**Q8SD39 (PHIKZ123), Pseudomonas phage phiKZ**

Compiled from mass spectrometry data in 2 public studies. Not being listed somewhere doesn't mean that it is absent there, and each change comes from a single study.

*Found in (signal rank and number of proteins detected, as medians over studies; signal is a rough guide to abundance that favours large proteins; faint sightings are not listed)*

cultured cells (Pseudomonas aeruginosa with Pseudomonas phage phiKZ) | #900 of 3000 (2 studies, 270 to 1500)

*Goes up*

Pseudomonas aeruginosa cells grown in culture; phiKZ infection (5 min) vs uninfected, without Juk: 5× (n=3)

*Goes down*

Pseudomonas aeruginosa cells grown in culture; Juk-expressing vs Juk-lacking cells, both infected with phiKZ for 5 min: 4× (n=3)